CARHSP1 Calcium regulated heat stable protein 1, Equus caballus

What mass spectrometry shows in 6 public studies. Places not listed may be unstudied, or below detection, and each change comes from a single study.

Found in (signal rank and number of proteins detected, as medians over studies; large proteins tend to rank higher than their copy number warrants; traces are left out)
* superficial digital flexor tendon	#750 of 4600 (1 study)
* common digital extensor tendon	#750 of 3800 (1 study)
* deep digital flexor tendon	#880 of 3900 (1 study)
* right atrium	#1300 of 3900 (2 studies, 1100 to 1500)
* left atrium	#1400 of 3800 (2 studies, 1100 to 1600)
* endometrium	#1100 of 2000 (1 study)
* left ventricle	#1400 of 3600 (2 studies, 1200 to 1700)
* right ventricle	#1600 of 4600 (1 study)
* articular cartilage	#1400 of 3000 (1 study)
* myofibroblasts	#1900 of 3200 (1 study)